**Nuclear pore complex protein Nup75 (Nup75), Drosophila melanogaster [A1YK02]**

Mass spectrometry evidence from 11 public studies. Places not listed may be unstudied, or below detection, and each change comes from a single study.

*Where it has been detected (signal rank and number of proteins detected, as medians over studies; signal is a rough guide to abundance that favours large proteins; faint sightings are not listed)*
• preblastoderm embryo extract [#660 of 2500 (1 study)]
• S2R+ cells [#1000 of 4200 (1 study)]
• testis [#2600 of 5700 (1 study)]
• head [#2800 of 5800 (2 studies, 2600 to 3000)]
• prepupa [#3400 of 6900 (1 study)]
• larva [#3300 of 5000 (1 study)]

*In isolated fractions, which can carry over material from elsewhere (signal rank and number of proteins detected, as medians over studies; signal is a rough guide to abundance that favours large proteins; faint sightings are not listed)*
• embryo, nuclear matrix [#16 of 1300 (1 study)]
• embryo, nucleus [#210 of 3600 (1 study)]
• L2-4 cells, chromatin [#600 of 3400 (1 study)]
• Kc167 cells, nucleus [#660 of 3600 (1 study)]
• L2-4 cells, soluble nuclear extract [#690 of 3800 (1 study)]
• L2-4 cells, final pellet [#720 of 3300 (1 study)]

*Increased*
• P. entomophila infection (16 h) vs uninfected — dissected guts of adult female Drosophila melanogaster — 1.6x (n=5)